# Transthyretin (Ttr) in Rattus norvegicus

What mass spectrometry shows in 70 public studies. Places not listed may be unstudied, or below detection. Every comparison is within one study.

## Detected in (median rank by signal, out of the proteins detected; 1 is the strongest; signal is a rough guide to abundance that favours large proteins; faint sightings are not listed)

- intestinal fluid — rank 20 of 480 (1 study)
- kidney tubules — rank 100 of 5900 (1 study)
- lung — rank 100 of 5100 (3 studies, 40 to 360)
- glomerulus — rank 120 of 6200 (1 study)
- blood — rank 73 of 1400 (1 study)
- kidney — rank 150 of 4000 (6 studies, 97 to 220)
- blood plasma — rank 52 of 230 (3 studies, 10 to 91)
- testis — rank 190 of 3000 (4 studies, 110 to 280)
- periodontal ligament — rank 89 of 600 (1 study)
- skeletal muscle — rank 210 of 2600 (2 studies, 200 to 210)
- spleen — rank 230 of 2600 (1 study)
- cochlea — rank 210 of 2000 (1 study)
- submandibular gland — rank 330 of 4700 (1 study)
- heart — rank 310 of 3100 (12 studies, middle half 230 to 540)
- heart left ventricle — rank 320 of 3300 (5 studies, 310 to 2200)
- muscle — rank 240 of 1400 (1 study)
- liver — rank 340 of 2800 (13 studies, middle half 200 to 460)
- ovary — rank 320 of 2400 (1 study)
- cerebrospinal fluid — rank 210 of 730 (2 studies, 17 to 400)
- saliva — rank 170 of 360 (1 study)
- bronchoalveolar lavage fluid — rank 200 of 470 (1 study)
- left ventricle — rank 790 of 5400 (1 study)
- skin — rank 340 of 780 (1 study)
- urine — rank 600 of 1900 (1 study)
- left atrium — rank 1000 of 5600 (1 study)
- brain — rank 810 of 3200 (7 studies, 350 to 1600)
- right atrium — rank 1100 of 5700 (1 study)
- trigeminal ganglion — rank 1100 of 4800 (1 study)
- right ventricle — rank 1100 of 5300 (1 study)
- nucleus accumbens — rank 1300 of 5900 (2 studies, 560 to 2000)
- heart primordium — rank 1500 of 7200 (1 study)
- primitive heart tube — rank 1600 of 7100 (1 study)
- medial amygdala — rank 1500 of 4500 (1 study)
- lateral septum — rank 1400 of 3800 (1 study)
- cerebral cortex — rank 1500 of 3900 (1 study)
- hippocampus — rank 1800 of 4200 (6 studies, 830 to 3400)
- spinal cord — rank 2500 of 6200 (3 studies, 530 to 3200)
- primary hepatocytes — rank 1500 of 2200 (1 study)
- neurointermediate lobe of pituitary — rank 3600 of 7000 (1 study)
- frontal cortex — rank 3500 of 5800 (2 studies, 2600 to 4300)

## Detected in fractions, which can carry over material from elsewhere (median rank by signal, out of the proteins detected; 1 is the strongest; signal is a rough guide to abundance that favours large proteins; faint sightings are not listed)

- blood plasma, depleted of abundant proteins — rank 27 of 270 (3 studies, 21 to 32)
- urine, extracellular vesicles — rank 48 of 410 (1 study)
- primary hepatocytes, culture medium — rank 140 of 720 (1 study)
- liver, microsomes — rank 390 of 5400 (1 study)
- kidney, mitochondria — rank 220 of 810 (1 study)

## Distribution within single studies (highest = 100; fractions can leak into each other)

- heart 100, liver 37, lung 33, skeletal muscle 28, down to brain 3
- lung 100, kidney 44, skeletal muscle 33, testis 17
- kidney 100, liver 91, testis 51, brain 15

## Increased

- MCAO with 1 day reperfusion vs sham, in right cerebral cortex of adult rats: 4.8-fold (n=4)
- MCAO with 7 days reperfusion vs sham, in right cerebral cortex of adult rats: 2.3-fold (n=4)
- MCAO with 14 days reperfusion vs sham, in right cerebral cortex of adult rats: 2.3-fold (n=4)
- doxorubicin vs saline, in hearts of young Sprague-Dawley rats, males and females pooled: 2-fold (n=6)
- 4 h after 13.5 min ischemia-reperfusion vs early time point, without preconditioning, in left ventricular myocardium of adult male Sprague-Dawley rats: 1.8-fold (n=8)
- 3 h after oleic acid vs before treatment, in lung tissue of rats: 3.7-fold (n=3)
- 6 h after oleic acid vs before treatment, in lung tissue of rats: 4.6-fold (n=3)
- 24 h after oleic acid vs before treatment, in lung tissue of rats: 2.7-fold (n=3)
- cryoapplication spinal cord injury site vs intact (15 h), in spinal cord of adult Sprague-Dawley rats: 8.2-fold (n=2)

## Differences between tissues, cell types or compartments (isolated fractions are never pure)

- brain vs liver, in Rattus norvegicus: 5.5-fold lower (n=3)
- liver vs brain, in Rattus norvegicus: 9.9-fold higher (n=8, technical repeats)
- lung vs kidney, in Rattus norvegicus: 2.1-fold higher (n=4)
- skeletal muscle vs heart, in Rattus norvegicus: 3-fold lower (n=8, technical repeats)
- testis vs kidney, in Rattus norvegicus: 2.4-fold lower (n=4)